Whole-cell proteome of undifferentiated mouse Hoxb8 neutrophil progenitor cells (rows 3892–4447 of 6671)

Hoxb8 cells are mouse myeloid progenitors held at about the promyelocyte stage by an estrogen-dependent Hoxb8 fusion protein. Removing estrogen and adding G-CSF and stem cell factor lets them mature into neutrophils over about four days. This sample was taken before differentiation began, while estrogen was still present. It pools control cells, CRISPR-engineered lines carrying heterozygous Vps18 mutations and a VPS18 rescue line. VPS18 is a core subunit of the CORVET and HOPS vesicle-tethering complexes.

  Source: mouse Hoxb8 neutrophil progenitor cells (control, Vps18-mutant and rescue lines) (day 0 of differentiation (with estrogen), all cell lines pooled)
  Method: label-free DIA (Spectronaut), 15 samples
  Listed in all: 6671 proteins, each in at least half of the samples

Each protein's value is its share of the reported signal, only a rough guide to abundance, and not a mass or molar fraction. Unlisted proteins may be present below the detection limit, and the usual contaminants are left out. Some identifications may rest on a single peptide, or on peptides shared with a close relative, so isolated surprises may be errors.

Rank	Gene	Protein id	Share (ppm)	Found in
3892	Ube2t	Q9CQ37	22	15/15
3893	Phka2	Q8BWJ3	22	15/15
3894	Qpctl	Q8BH73	22	15/15
3895	Raf1	Q99N57	22	15/15
3896	Rbks	Q8R1Q9	22	15/15
3897	Lcmt1	A0A0U1RNF2	22	15/15
3898	Cdc26	Q99JP4	22	15/15
3899	Ifnar2	O35664	22	15/15
3900	Sdhaf2	Q8C6I2	22	15/15
3901	Rad21	Q61550	22	15/15
3902	Pex39	Q9D727	22	15/15
3903	Tmed1	Q3V009	22	15/15
3904	Nipbl	Q6KCD5	22	15/15
3905	Afg2a	Q3UMC0	22	15/15
3906	Ripor1	Q68FE6	22	15/15
3907	Ppt1	O88531	22	15/15
3908	Rgs19	Q8BFU4	22	15/15
3909	Tnfaip8l2	Q9D8Y7	22	15/15
3910	Plekho2	Q8K124	22	15/15
3911	Zc3h13	A0A2I3BPQ5	22	15/15
3912	Eaf1	Q9D4C5	22	14/15
3913	Zng1	Q8VEH6	22	15/15
3914	Q5EBG8	Q5EBG8	22	15/15
3915	Lpcat1	Q3TFD2	22	15/15
3916	Znf22	Q9ERU3	22	15/15
3917	Med21	Q9CQ39	22	15/15
3918	Yipf6	Q8BR70	22	15/15
3919	Tbk1	Q9WUN2	22	15/15
3920	Nudt9	Q8BVU5	22	15/15
3921	Gtpbp10	Q8K013	21	15/15
3922	Fam114a2	Q8VE88	21	15/15
3923	Haus5	Q9D786	21	15/15
3924	Kdsr	Q6GV12	21	15/15
3925	Rnf130	Q8VEM1	21	15/15
3926	Nbr1	A2A4N8	21	15/15
3927	Jmjd6	Q9ERI5	21	15/15
3928	COA4	Q8BT51	21	15/15
3929	Lpxn	Q99N69	21	15/15
3930	Armt1	A6H630	21	15/15
3931	Eipr1	Q8K0G5	21	15/15
3932	Prkd2	Q8BZ03	21	15/15
3933	Mettl25b	Q8BZG5	21	14/15
3934	Crtap	Q9CYD3	21	15/15
3935	Atxn2	O70305	21	15/15
3936	Enoph1	Q8BGB7	21	15/15
3937	Ccna2	P51943	21	15/15
3938	Trappc2	Q9CQP2	21	14/15
3939	Tbc1d25	A1A5B6	21	15/15
3940	Akap10	O88845	21	15/15
3941	Tmbim6	Q9D2C7	21	15/15
3942	Gtf3c5	Q8R2T8	21	15/15
3943	Pik3r4	Q8VD65	21	15/15
3944	Alg5	Q9DB25	21	15/15
3945	Ccdc93	Q7TQK5	21	15/15
3946	Iqsec2	Q5DU25	21	15/15
3947	Rngtt	O55236	21	15/15
3948	Nfam1	Q8R4V1	21	13/15
3949	Sh3glb2	Q8R3V5	21	15/15
3950	Dock7	Q8R1A4	21	15/15
3951	Ythdf1	P59326	21	15/15
3952	Mcfd2	Q8K5B2	21	15/15
3953	Mff	Q6PCP5	21	15/15
3954	Pus7l	Q8CE46	21	15/15
3955	Pter	Q60866	21	15/15
3956	Dynlt1	P51807	21	15/15
3957	6030458C11Rik	Q8BGC1	21	15/15
3958	Brd7	O88665	21	15/15
3959	Trim27	Q62158	21	15/15
3960	Atp6v0a2	P15920	21	15/15
3961	Arfgap3	Q9D8S3	21	15/15
3962	Setd7	Q8VHL1	21	15/15
3963	LRWD1	Q8BUI3	21	15/15
3964	Rufy1	Q8BIJ7	21	15/15
3965	Dhcr7	O88455	21	15/15
3966	Git1	Q5F258	21	15/15
3967	Mtfr1l	Q9CWE0	21	14/15
3968	C2cd5	Q7TPS5	21	15/15
3969	Inpp1	P49442	21	15/15
3970	Ddx52	Q8K301	21	15/15
3971	Cog3	Q8CI04	21	15/15
3972	Cd300a	Q6SJQ0	21	15/15
3973	Ube2j1	Q9JJZ4	21	15/15
3974	Chd1l	Q9CXF7	21	15/15
3975	Gpr108	Q91WD0	21	15/15
3976	Glipr1	Q9CWG1	21	15/15
3977	Acot13	Q9CQR4	21	15/15
3978	Atad5	Q4QY64	21	15/15
3979	Gnpnat1	Q9JK38	21	15/15
3980	Orc4	O88708	21	15/15
3981	Glt8d1	Q6NSU3	21	15/15
3982	Gnptab	Q69ZN6	21	15/15
3983	Morc2a	Q69ZX6	21	15/15
3984	Abhd17b	Q7M759	21	15/15
3985	Mta1	Q8K4B0	21	15/15
3986	Kif13b	A0A286YCV9	21	15/15
3987	Gfi1	P70338	21	15/15
3988	Gabpb1	Q00420	21	15/15
3989	Polrmt	Q8BKF1	21	15/15
3990	Kifc5b	E9PUA5	21	15/15
3991	Pcbd2	Q9CZL5	21	15/15
3992	Ifrd2	Q9D8U0	21	15/15
3993	Prkar2b	P31324	21	15/15
3994	Prp4k	Q61136	21	15/15
3995	Aven	Q9D9K3	21	15/15
3996	Rrp8	Q9DB85	21	15/15
3997	Taf10	Q8K0H5	21	15/15
3998	Nt5c3a	Q9D020	21	15/15
3999	Cox20	Q9D7J4	21	15/15
4000	Ankrd28	Q505D1	21	15/15
4001	Atad2b	A0A1W2P7J4	21	15/15
4002	Slc38a2	Q8CFE6	21	15/15
4003	Eif4enif1	Q9EST3	21	15/15
4004	Jade1	Q6ZPI0	21	15/15
4005	Maip1	Q8BHE8	21	15/15
4006	Inhba	Q04998	21	11/15
4007	Rnf25	Q9QZR0	21	15/15
4008	Znf740	Q6NZQ6	21	15/15
4009	Ints2	Q80UK8	21	15/15
4010	Mblac1	Q8BWY4	21	15/15
4011	Snap29	Q9ERB0	21	15/15
4012	Commd1	Q8K4M5	21	15/15
4013	Hars2	Q99KK9	20	15/15
4014	Tbcel	Q8C5W3	20	15/15
4015	Cbx8	Q9QXV1	20	15/15
4016	Rabggta	Q9JHK4	20	15/15
4017	Plekha2	Q9ERS5	20	15/15
4018	Als2	Q920R0	20	15/15
4019	Fam227b	Q9D518	20	15/15
4020	Mgam	B5THE2	20	15/15
4021	Sap30bp	Q02614	20	15/15
4022	Gde1	Q9JL56	20	15/15
4023	Abcb10	Q9JI39	20	15/15
4024	Tbc1d22b	Q80VE5	20	15/15
4025	Aph1a	Q8BVF7	20	15/15
4026	Rock2	F8VPK5	20	15/15
4027	Pou2f1	P25425	20	15/15
4028	Glyr1	Q922P9	20	15/15
4029	Uxt	Q9WTZ0	20	15/15
4030	Dip2b	Q3UH60	20	15/15
4031	Ap2a2	P17427	20	15/15
4032	Atg2b	Q80XK6	20	15/15
4033	Cic	Q924A2	20	15/15
4034	Ttk	P35761	20	15/15
4035	Mcat	Q8R3F5	20	15/15
4036	Fyb1	O35601	20	15/15
4037	Tdp1	Q8BJ37	20	15/15
4038	Dnajc1	Q61712	20	15/15
4039	Vps51	Q3UVL4	20	15/15
4040	Pstpip2	Q99M15	20	15/15
4041	Atg12	Q9CQY1	20	15/15
4042	Cnot4	Q8BT14	20	15/15
4043	Ubqln4	Q99NB8	20	15/15
4044	Rapgef2	A0A0A6YWG7	20	15/15
4045	Nanp	Q9CPT3	20	15/15
4046	Tmem19	Q91W52	20	15/15
4047	Cdk5	P49615	20	15/15
4048	Cenpp	Q9CZ92	20	15/15
4049	Actr8	Q8R2S9	20	15/15
4050	Setx	A2AKX3	20	15/15
4051	Saal1	Q9D2C2	20	15/15
4052	Klhl9	Q6ZPT1	20	15/15
4053	Utp25	Q8BTT6	20	15/15
4054	Nacc1	Q7TSZ8	20	15/15
4055	Kras	P32883	20	15/15
4056	Limk2	O54785	20	15/15
4057	Prkrip1	Q9CWV6	20	15/15
4058	Med27	Q9DB40	20	15/15
4059	Cog6	A0A0R4J0L5	20	15/15
4060	Ttc9c	Q810A3	20	15/15
4061	Tpd52	Q62393	20	15/15
4062	Med18	Q9CZ82	20	15/15
4063	Eef1akmt1	Q9CY45	20	15/15
4064	Il16	O54824	20	15/15
4065	Med12	A2AGH6	20	15/15
4066	Pole2	O54956	20	15/15
4067	Chd2	E9PZM4	20	15/15
4068	Ino80c	Q8BHA0	20	15/15
4069	S100a1	Q91V77	20	15/15
4070	Msl3	Q9WVG9	20	15/15
4071	Ccdc43	Q9CR29	20	15/15
4072	Ssbp2	Q9CYZ8	20	15/15
4073	Commd9	Q8K2Q0	20	15/15
4074	Eif4e2	Q8BMB3	20	15/15
4075	Pik3c3	Q6PF93	20	15/15
4076	Cnot10	Q8BH15	20	15/15
4077	Supt7l	Q9CZV5	20	15/15
4078	Anapc4	Q91W96	20	15/15
4079	Itga5	P11688	20	15/15
4080	Vsir	Q9D659	20	14/15
4081	Bloc1s2	Q9CWG9	20	14/15
4082	Slc6a6	O35316	20	14/15
4083	Reep4	Q8K072	20	15/15
4084	Dph2	Q9CR25	20	15/15
4085	Naf1	Q3UMQ8	20	15/15
4086	Q6PIU9	Q6PIU9	20	15/15
4087	Tnip1	Q9WUU8	20	15/15
4088	Soat1	Q61263	20	15/15
4089	Osbpl5	Q9ER64	20	15/15
4090	Aga	Q64191	20	15/15
4091	Recql	Q9Z129	20	15/15
4092	Med20	Q9R0X0	20	15/15
4093	Ppcs	Q8VDG5	20	15/15
4094	Alkbh7	Q9D6Z0	20	15/15
4095	Timm10b	Q9WV96	20	15/15
4096	Arhgap9	Q1HDU4	20	15/15
4097	Ube4a	G3X9Y5	20	15/15
4098	Nop53	Q8BK35	20	15/15
4099	Lrmp	G5E880	20	15/15
4100	Scd2/Scd1/Scd4/…	P13011	20	15/15
4101	Haus8	Q99L00	20	15/15
4102	Ubr1	O70481	19	15/15
4103	Mcm10	Q0VBD2	19	15/15
4104	Asb6	Q91ZU1	19	15/15
4105	Spon1	Q8VCC9	19	15/15
4106	Ciz1	A2AN61	19	15/15
4107	Grpel2	O88396	19	15/15
4108	Acot11	Q8VHQ9	19	15/15
4109	Chtop	Q9CY57	19	14/15
4110	Nxt1	Q9QZV9	19	12/15
4111	Nusap1	Q9ERH4	19	15/15
4112	Vars2	Q3U2A8	19	15/15
4113	Crocc	Q8CJ40	19	15/15
4114	Pwwp3a	Q6DID5	19	15/15
4115	Add3	Q9QYB5	19	15/15
4116	Lrrc20	Q8CI70	19	15/15
4117	Pnpla2	Q8BJ56	19	15/15
4118	Tamm41	Q3TUH1	19	15/15
4119	Crebbp	P45481	19	15/15
4120	Fntb	Q8K2I1	19	15/15
4121	Ep300	B2RWS6	19	15/15
4122	Actr10	Q9QZB7	19	15/15
4123	Otud5	Q3U2S4	19	15/15
4124	Ints8	Q80V86	19	15/15
4125	Eci2	Q9WUR2	19	15/15
4126	Nosip	Q9D6T0	19	15/15
4127	Ttpal	Q9D3D0	19	15/15
4128	Ezh2	Q61188	19	15/15
4129	Phf14	Q9D4H9	19	15/15
4130	Dlgap4	B1AZP2	19	15/15
4131	Insr	P15208	19	15/15
4132	Rpusd4	Q9CWX4	19	15/15
4133	Zdhhc5	Q8VDZ4	19	15/15
4134	Tmem223	Q9CQE2	19	15/15
4135	Cox7a1	P56392	19	15/15
4136	Mocs2	F6ZGI7	19	15/15
4137	Sdhaf4	Q8BTE0	19	15/15
4138	Lztfl1	Q9JHQ5	19	15/15
4139	Cebpe	Q6PZD9	19	15/15
4140	Sbf1	Q6ZPE2	19	15/15
4141	Riok3	Q9DBU3	19	15/15
4142	Nup50	Q9JIH2	19	15/15
4143	Prmt9	Q3U3W5	19	15/15
4144	Katna1	Q9WV86	19	15/15
4145	Hgf	Q08048	19	15/15
4146	Vnn1	Q9Z0K8	19	14/15
4147	Scoc	Q78YZ6	19	15/15
4148	Cwc25	Q9DBF7	19	15/15
4149	Med10	Q9CXU0	19	15/15
4150	St3gal1	P54751	19	15/15
4151	Pals2	Q9JLB0	19	15/15
4152	Pdlim2	Q8R1G6	19	15/15
4153	Cry1	P97784	19	15/15
4154	Mospd2	Q9CWP6	19	15/15
4155	Mtor	Q9JLN9	19	15/15
4156	Dhx16	G3X8X0	19	15/15
4157	Uba5	Q8VE47	19	15/15
4158	Ctbs	Q8R242	19	15/15
4159	Cnn2	Q08093	19	15/15
4160	Vps41	Q5KU39	19	15/15
4161	Syce2	Q505B8	19	15/15
4162	Crlf2	A0A0G2JGP1	19	15/15
4163	Gpx4	O70325	19	15/15
4164	Sc5d	O88822	19	15/15
4165	Ndrg3	Q9QYF9	19	15/15
4166	Med9	Q8VCS6	19	15/15
4167	Vezf1	Q5SXC4	19	15/15
4168	Ube2o	Q6ZPJ3	19	15/15
4169	Gfer	P56213	19	15/15
4170	Mrpl16	Q99N93	19	15/15
4171	Prepl	Q8C167	19	15/15
4172	Xpo6	Q924Z6	19	15/15
4173	Dalrd3	Q6PJN8	19	15/15
4174	Skap2	Q3UND0	19	15/15
4175	Rasal3	Q8C2K5	19	15/15
4176	Parg	O88622	19	15/15
4177	Slc25a51	Q5HZI9	19	15/15
4178	Ttc4	Q8R3H9	19	15/15
4179	Hdac3	O88895	19	15/15
4180	Dennd4b	Q3U1Y4	19	15/15
4181	Aldh6a1	Q9EQ20	19	15/15
4182	Atpaf2	Q91YY4	19	15/15
4183	Ddx43	D3Z6P9	19	15/15
4184	Tmem63a	Q91YT8	19	15/15
4185	Mmab	Q9D273	19	15/15
4186	Tysnd1	Q9DBA6	19	15/15
4187	Myl6b	Q8CI43	19	15/15
4188	Slc39a11	Q8BWY7	19	15/15
4189	Slc12a9	Q99MR3	19	15/15
4190	Tada1	Q99LM9	19	15/15
4191	Trafd1	Q3UDK1	19	15/15
4192	Sp140	Q6NSQ5	19	15/15
4193	Nucks1	Q80XU3	19	15/15
4194	Acsf3	Q3URE1	19	15/15
4195	Sel1l	Q9Z2G6	19	15/15
4196	Ovca2	Q9D7E3	19	15/15
4197	Tfam	P40630	19	15/15
4198	Sapcd2	Q9D818	19	15/15
4199	Coq8b	Q566J8	19	15/15
4200	Nectin2	P32507	19	15/15
4201	Hirip3	Q8BLH7	19	15/15
4202	Cops7b	Q8BV13	19	15/15
4203	Herpud1	Q9JJK5	19	15/15
4204	Smg5	Q6ZPY2	19	15/15
4205	Mars2	Q499X9	19	15/15
4206	Tm6sf1	P58749	19	15/15
4207	Pinx1	Q9CZX5	19	15/15
4208	Bcl2l1	Q64373	19	15/15
4209	Nr2c2ap	Q3TV70	19	15/15
4210	Gins4	Q99LZ3	19	15/15
4211	Usf2	Q64705	19	13/15
4212	Ascc3	E9PZJ8	19	15/15
4213	Fiz1	Q9WTJ4	19	15/15
4214	Smarcal1	Q8BJL0	18	15/15
4215	Adap1	E9PY16	18	15/15
4216	Casp2	P29594	18	15/15
4217	Gsk3a	Q2NL51	18	15/15
4218	Vps33b	P59016	18	15/15
4219	Mtr	A6H5Y3	18	15/15
4220	Nemf	Q8CCP0	18	15/15
4221	Stx5	Q8K1E0	18	15/15
4222	Pik3cg	Q9JHG7	18	15/15
4223	Hspbap1	Q8BK58	18	14/15
4224	Ptpn2	Q06180	18	15/15
4225	Cdan1	Q8CC12	18	15/15
4226	Ppil3	Q9D6L8	18	15/15
4227	Tulp3	O88413	18	15/15
4228	Clk2	O35491	18	15/15
4229	Xpa	Q64267	18	15/15
4230	Esf1	Q3V1V3	18	15/15
4231	Tbce	Q8CIV8	18	15/15
4232	Map4k4	A0A0A6YWM8	18	15/15
4233	Glul	P15105	18	15/15
4234	Max	P28574	18	15/15
4235	Rffl	Q6ZQM0	18	15/15
4236	Znrf2	Q71FD5	18	15/15
4237	Vps35l	Q8BWQ6	18	15/15
4238	Rpusd2	Q149F1	18	15/15
4239	Slc30a7	Q9JKN1	18	15/15
4240	Gpn3	Q9D3W4	18	14/15
4241	Ugdh	O70475	18	15/15
4242	Cgas	Q8C6L5	18	15/15
4243	Gna13	P27601	18	15/15
4244	Smad5	P97454	18	15/15
4245	Cntrl	A2AL36	18	15/15
4246	Slc35c1	Q8R2I1	18	15/15
4247	Srcap	A0A087WNL7	18	15/15
4248	Uxs1	Q91XL3	18	15/15
4249	Coprs	Q9CQ13	18	15/15
4250	Tab1	Q8CF89	18	15/15
4251	Arb2a	Q3TNH5	18	15/15
4252	Srbd1	Q497V5	18	15/15
4253	Tmem209	Q8BRG8	18	15/15
4254	Agap2	Q3UHD9	18	15/15
4255	Capn2	O08529	18	14/15
4256	Pygo2	Q3V113	18	15/15
4257	Kif16b	B1AVY7	18	15/15
4258	Ankrd39	Q9D2X0	18	11/15
4259	Vac14	Q80WQ2	18	15/15
4260	Zc3hav1l	Q8BFR1	18	15/15
4261	Clec4b2	Q67DU8	18	15/15
4262	Vps28	Q9D1C8	18	14/15
4263	Minpp1	Q9Z2L6	18	15/15
4264	Hmgn1	P18608	18	15/15
4265	Spg7	Q3ULF4	18	15/15
4266	Thtpa	Q8JZL3	18	15/15
4267	Trappc6a	Q78XR0	18	15/15
4268	Clspn	Q80YR7	18	15/15
4269	Gtf2e1	Q9D0D5	18	15/15
4270	Fez2	Q6TYB5	18	15/15
4271	Abi2	P62484	18	15/15
4272	Ube2s	Q921J4	18	15/15
4273	Pkig	O70139	18	13/15
4274	Med8	Q9D7W5	18	15/15
4275	Selenok	Q9JLJ1	18	15/15
4276	E2f4	Q8R0K9	18	15/15
4277	Cnot7	Q60809	18	15/15
4278	Tbc1d22a	Q8R5A6	18	15/15
4279	Prpf38a	Q4FK66	18	15/15
4280	Slc35a3	Q8R1T4	18	15/15
4281	Fkbpl	O35450	18	15/15
4282	Ccdc97	Q9DBT3	18	15/15
4283	Ugp2	Q91ZJ5	18	15/15
4284	Zeb2	Q9R0G7	18	15/15
4285	Bnip3l	Q9Z2F7	18	15/15
4286	Syngr1	O55100	18	13/15
4287	Chmp7	Q8R1T1	18	15/15
4288	Mtmr3	Q8K296	18	15/15
4289	Tal1	P22091	18	15/15
4290	Tmem135	Q9CYV5	18	14/15
4291	Cenph	Q9QYM8	18	15/15
4292	Dnaaf10	Q8BGF3	18	15/15
4293	Ces1d	Q8VCT4	18	15/15
4294	Nmi	O35309	18	15/15
4295	Arf2	Q8BSL7	18	15/15
4296	Dph1	Q5NCQ5	18	15/15
4297	Rbm22	Q8BHS3	18	15/15
4298	Uvrag	Q8K245	18	15/15
4299	Ndufa6	Q9CQZ5	18	15/15
4300	Kctd1	Q5M956	18	15/15
4301	Egln1	Q91YE3	18	15/15
4302	Ngdn	Q9DB96	18	15/15
4303	Rgs18	Q99PG4	18	15/15
4304	Taf6l	Q8R2K4	18	15/15
4305	Abcb11	Q9QY30	18	14/15
4306	Fastkd2	Q922E6	18	15/15
4307	Ero1b	Q8R2E9	18	15/15
4308	Dffa	O54786	18	15/15
4309	Hax1	O35387	18	15/15
4310	Mdp1	Q9D967	18	15/15
4311	Topbp1	Q6ZQF0	18	15/15
4312	Exoc5	Q3TPX4	18	15/15
4313	Sipa1l1	Q8C0T5	18	15/15
4314	Ube2f	Q9CY34	18	15/15
4315	Rufy3	Q9D394	18	15/15
4316	Tma16	Q9CR02	18	15/15
4317	Maco1	Q7TQE6	18	15/15
4318	Mis12	Q9CY25	18	15/15
4319	Mrpl42	Q9CPV3	18	15/15
4320	Mtrf1l	Q8BJU9	18	15/15
4321	Rdh14	Q9ERI6	18	15/15
4322	Aoah	O35298	18	15/15
4323	Znhit6	Q3UFB2	18	15/15
4324	Kri1	F6WIU1	18	15/15
4325	Emilin2	Q8K482	18	15/15
4326	Pole4	Q9CQ36	18	15/15
4327	Rbm6	S4R1W5	18	15/15
4328	Phip	Q8VDD9	17	15/15
4329	Tbc1d20	Q9D9I4	17	15/15
4330	Bloc1s3	Q5U5M8	17	15/15
4331	Crk	Q64010	17	15/15
4332	Smarcb1	Q9Z0H3	17	15/15
4333	Avl9	Q80U56	17	15/15
4334	Rprd1a	Q8VDS4	17	15/15
4335	Taf6	Q62311	17	15/15
4336	Lima1	Q9ERG0	17	15/15
4337	Fgd2	Q8BY35	17	15/15
4338	Tsen34	Q8BMZ5	17	15/15
4339	Mlh1	Q9JK91	17	15/15
4340	Abt1	Q9QYL7	17	15/15
4341	Pigu	Q8K358	17	15/15
4342	Raet1d	Q9JI58	17	13/15
4343	Fndc3b	Q6NWW9	17	15/15
4344	Map3k20	Q9ESL4	17	15/15
4345	Utrn	E9Q6R7	17	15/15
4346	Ocrl	Q6NVF0	17	15/15
4347	H1fx	Q80ZM5	17	10/15
4348	Acss1	Q99NB1	17	15/15
4349	Arhgef7	Q9ES28	17	15/15
4350	Exog	Q8C163	17	15/15
4351	Kat7	Q5SVQ0	17	15/15
4352	Tubb6	Q922F4	17	15/15
4353	Ncbp3	Q8BZR9	17	15/15
4354	Phactr4	Q501J7	17	15/15
4355	Uqcrh	P99028	17	15/15
4356	Mocs1	Q5RKZ7	17	15/15
4357	Nucb2	P81117	17	15/15
4358	Notch2	O35516	17	15/15
4359	Zwilch	Q8R060	17	15/15
4360	Jmjd1c	Q69ZK6	17	15/15
4361	Arfip1	G5E8V9	17	15/15
4362	Degs1	O09005	17	15/15
4363	Pdia5	Q921X9	17	15/15
4364	Akr1e2	Q9DCT1	17	15/15
4365	Hjurp	Q6PG16	17	15/15
4366	Gstt3	Q99L20	17	15/15
4367	Gimap8	Q75N62	17	15/15
4368	Samd4a	Q8CBY1	17	15/15
4369	Wdr6	Q99ME2	17	15/15
4370	Wdr11	Q8K1X1	17	15/15
4371	Kitlg	P20826	17	13/15
4372	Rdh13	Q8CEE7	17	15/15
4373	Custos	Q3UY34	17	15/15
4374	Wdtc1	Q80ZK9	17	14/15
4375	Mcrip2	Q9CQB2	17	15/15
4376	Rbm7	Q9CQT2	17	15/15
4377	Riok1	Q922Q2	17	15/15
4378	Eri1	Q7TMF2	17	15/15
4379	Mrpl30	Q9D7N6	17	15/15
4380	Polr2l	P62876	17	15/15
4381	Cpsf4	Q8BQZ5	17	14/15
4382	Arap3	Q8R5G7	17	15/15
4383	Unc119b	Q8C4B4	17	15/15
4384	Slc39a14	Q75N73	17	15/15
4385	Stat5b	P42232	17	15/15
4386	Pisd	Q8BSF4	17	15/15
4387	Rbis	Q0VG62	17	15/15
4388	Sntb2	Q61235	17	15/15
4389	Paxip1	Q6NZQ4	17	15/15
4390	Micos13	Q8R404	17	15/15
4391	Itsn2	B2RR82	17	15/15
4392	Kat8	Q9D1P2	17	15/15
4393	Fibp	Q9JI19	17	15/15
4394	Parp3	Q3ULW8	17	15/15
4395	Pdpk1	Q9Z2A0	17	15/15
4396	Tprkb	Q8QZZ7	17	15/15
4397	Mis18a	Q9CZJ6	17	14/15
4398	Kiaa2013	Q91X21	17	15/15
4399	Wapl	Q65Z40	17	15/15
4400	Acsf2	Q8VCW8	17	13/15
4401	Dpy19l3	Q71B07	17	15/15
4402	Smg8	Q8VE18	17	15/15
4403	Golgb1	E9PVZ8	17	15/15
4404	Sp1	O89090	17	15/15
4405	Tle3	Q08122	17	15/15
4406	Tm9sf1	Q9DBU0	17	15/15
4407	Abhd10	Q6PE15	17	15/15
4408	Isg20l2	Q3U1G5	17	15/15
4409	Hmgxb4	Q80Y32	17	15/15
4410	Tars3	Q8BLY2	17	15/15
4411	Unk	Q8BL48	17	15/15
4412	Smpd2	O70572	17	15/15
4413	Phf10	Q9D8M7	17	15/15
4414	Naa38	Q9D2U5	17	15/15
4415	Hira	Q61666	17	15/15
4416	Borcs5	Q9D920	17	15/15
4417	Patl1	Q3TC46	17	15/15
4418	Uba7	Q9DBK7	17	15/15
4419	Rnf113a2	Q14B01	17	15/15
4420	Atg4b	Q8BGE6	17	15/15
4421	Mccc2	Q3ULD5	17	15/15
4422	Sike1	Q9CPR7	17	15/15
4423	Lrrc8c	Q8R502	17	15/15
4424	Abca2	P41234	16	15/15
4425	Qrich1	G3X8R5	16	15/15
4426	Mpeg1	A1L314	16	15/15
4427	Cdk19	Q8BWD8	16	15/15
4428	Erbin	Q80TH2	16	15/15
4429	Ahdc1	Q6PAL7	16	15/15
4430	Dph7	Q9CYU6	16	15/15
4431	Csnk1g1	Q8BTH8	16	15/15
4432	Ak6	Q8VCP8	16	15/15
4433	Dvl2	Q60838	16	15/15
4434	Golim4	Q8BXA1	16	15/15
4435	Stxbp1	O08599	16	15/15
4436	Jmjd8	Q3TA59	16	15/15
4437	Tfb2m	Q3TL26	16	15/15
4438	Timm17a	Q9Z0V8	16	15/15
4439	Mnat1	P51949	16	14/15
4440	Prkcb	P68404	16	15/15
4441	Ndufaf5	A2APY7	16	15/15
4442	Med16	Q6PGF3	16	15/15
4443	Vcpkmt	Q8C436	16	15/15
4444	Xrn1	A0A087WQN7	16	15/15
4445	Sephs2	P97364	16	15/15
4446	Akap9	E9QQ10	16	15/15
4447	Mrpl40	Q9Z2Q5	16	15/15